## Pseudomonas putida PP_1548 (Co-chaperone DjlA N-terminal domain-containing protein) [Q88MM3]

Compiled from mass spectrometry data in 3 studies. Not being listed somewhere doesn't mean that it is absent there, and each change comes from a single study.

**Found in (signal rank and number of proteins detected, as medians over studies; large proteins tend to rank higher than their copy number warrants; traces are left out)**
cultured cells: rank 1200 of 2100 (3 studies, 990 to 1200)

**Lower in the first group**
0.5 uM PQQ vs DMSO, start-phase culture — Pseudomonas putida KT2440 cells — 1.6x (n=4)
50 uM PQQ vs DMSO, start-phase culture — Pseudomonas putida KT2440 cells — 2.8x (n=4)